**Caenorhabditis elegans K07C11.7 – UPF0046 protein K07C11.7 [Q21268]**

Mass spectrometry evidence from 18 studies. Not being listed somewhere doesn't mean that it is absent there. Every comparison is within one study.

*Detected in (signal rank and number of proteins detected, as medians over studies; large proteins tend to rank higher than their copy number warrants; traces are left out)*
- whole organism | rank 1300 of 3800 (5 studies, 300 to 1700)
- whole animal | rank 2300 of 4300 (3 studies, 1500 to 2800)
- gonad | rank 1900 of 2700 (1 study)
- whole body | rank 2600 of 5200 (6 studies, 1400 to 3500)
- gravid adult | rank 2200 of 3400 (1 study)
- L4 larva | rank 3200 of 6000 (1 study)
- young adult | rank 3100 of 5400 (1 study)

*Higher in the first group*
- insoluble protein aggregates from Caenorhabditis elegans; day 6 vs day 0, wild type: 21-fold (n=3)
- whole adult C. elegans worms; day 5 vs day 1 of adulthood, wild type: 1.8-fold (n=4)

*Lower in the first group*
- insoluble fraction of lysate from non-synchronized hsp-17 deletion Caenorhabditis elegans heated at 37 °C; added Hsp16.2 vs no added chaperone: quantified only in lysate alone (n=4)
- insoluble fraction of lysate from non-synchronized hsp-17 deletion Caenorhabditis elegans heated at 37 °C; added Sip1 vs no added chaperone: quantified only in lysate alone (n=4)

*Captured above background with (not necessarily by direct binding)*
- immunoprecipitates from wild-type Caenorhabditis elegans at day 5 of adulthood; anti-Lys48-linked polyubiquitin IP vs anti-FLAG control IP: 2.8-fold (n=3)
- antiserum co-immunoprecipitations from lysate of mixed-stage Caenorhabditis elegans worms; Hsp16.2 pull-down vs pre-immune serum control, at 37 °C: quantified only in Hsp16.2 37 °C (n=3)